# PCK1, Phosphoenolpyruvate carboxykinase (ATP), Candida albicans [A0A1D8PRM7]

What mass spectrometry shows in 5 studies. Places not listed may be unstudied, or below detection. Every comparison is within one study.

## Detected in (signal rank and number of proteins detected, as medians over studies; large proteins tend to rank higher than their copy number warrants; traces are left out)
bone marrow-derived macrophages (Mus musculus with Candida albicans) — rank 220 of 9300 (1 study)
cultured cells — rank 500 of 3600 (3 studies, 320 to 640)

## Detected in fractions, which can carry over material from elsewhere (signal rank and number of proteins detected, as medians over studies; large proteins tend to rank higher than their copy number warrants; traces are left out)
biofilm, extracellular vesicles — rank 75 of 400 (1 study)

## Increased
Spider medium vs YNB minimal medium, in Candida albicans SC5314 cells: 11-fold (n=4)

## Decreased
Lee medium vs YNB minimal medium, in Candida albicans SC5314 cells: 3.3-fold (n=4)
gid5 deletion vs wild type, in Candida albicans cells: 2.8-fold (n=3)
gid4 deletion vs wild type, 60 min copper stress, in Candida albicans cells: 3.9-fold (n=2)

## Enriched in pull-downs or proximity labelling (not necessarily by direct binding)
HA-Gid4 pull-down vs control strain, before copper stress, in anti-HA pull-downs from Candida albicans cells: 5.4-fold (n=3)